**Oncorhynchus mykiss O57523 – Apolipoprotein A-I-1**

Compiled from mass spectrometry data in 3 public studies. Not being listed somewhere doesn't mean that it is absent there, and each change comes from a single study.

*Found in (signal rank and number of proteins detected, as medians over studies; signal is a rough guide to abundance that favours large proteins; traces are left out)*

coelomic fluid: no. 5 of 430 (1 study)
alevin: no. 24 of 2300 (1 study)
posterior intestinal mucosa (Oncorhynchus mykiss with Yersinia ruckeri): no. 38 of 1700 (1 study)